== braC (Branched-chain amino acid ABC transporter, periplasmic amino acid-binding protein) in Pseudomonas putida ==

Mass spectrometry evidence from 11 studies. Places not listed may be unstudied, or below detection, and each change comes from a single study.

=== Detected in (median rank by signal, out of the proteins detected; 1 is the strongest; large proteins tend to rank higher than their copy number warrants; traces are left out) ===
- cultured cells: no. 260 of 1900 (10 studies, middle half 160 to 350)

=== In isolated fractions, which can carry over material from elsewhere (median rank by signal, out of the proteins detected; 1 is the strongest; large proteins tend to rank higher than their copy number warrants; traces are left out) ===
- cultured cells, membranes: no. 590 of 2400 (1 study)

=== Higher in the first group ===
- fleQ deletion vs parent strain — engineered Pseudomonas putida KT2440 strain 2162 cells — 1.8× (n=4)
- gacA deletion vs parent strain — engineered Pseudomonas putida KT2440 strain 2162 cells — 4.6× (n=4)

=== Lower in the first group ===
- L-malate added to D-alanine vs D-alanine alone — engineered Pseudomonas putida KT2440 strain grown in M9 minimal medium — 2.6× (n=3)
- isoprenol vs no isoprenol — Pseudomonas putida KT2440 strain HGL0638 cultured in M9 glucose medium — 1.9× (n=3)
- isoprenol vs no isoprenol — Pseudomonas putida KT2440 strain HGL0640 cultured in M9 glucose medium — 1.5× (n=3)
- glucose with acetate vs glucose alone — Pseudomonas putida KT2440 wild-type strain cultures — 3.9× (n=3)
- high sugar mixture vs glucose minimal medium, evolved strain LSM1 — cells of engineered Pseudomonas putida KT2440 strains — 1.6× (n=4)
- 48 h vs 8 h in deepwell plates — Pseudomonas putida KT2440 engineered strain 2595 — 2.5× (n=3)
- acetate-evolved clone vs parental strain, both grown in 100 mM acetate — genome-reduced Pseudomonas putida KT2440 SEM1.4 cells grown on acetate minimal medium — 14× (n=4)
- gacA E197K and fabB L77P double mutant vs parental strain, both grown in 100 mM acetate — genome-reduced Pseudomonas putida KT2440 SEM1.4 cells grown on acetate minimal medium — 3× (n=4)